Pseudomonas aeruginosa PA3340 (Pilus assembly protein FimV) [Q9HYQ5]

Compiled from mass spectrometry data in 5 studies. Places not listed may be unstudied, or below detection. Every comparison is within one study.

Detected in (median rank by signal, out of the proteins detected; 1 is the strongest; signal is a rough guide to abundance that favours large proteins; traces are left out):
* cultured cells (Pseudomonas aeruginosa with Pseudomonas phage phiKZ) [no. 1800 of 3300 (1 study)]
* cultured cells [no. 2100 of 3800 (4 studies, 1300 to 2600)]

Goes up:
* carbenicillin (4 h) vs untreated 4 h control [Pseudomonas aeruginosa clinical isolate LESB58 grown in cation-adjusted Mueller-Hinton broth]: 2.3-fold (n=4)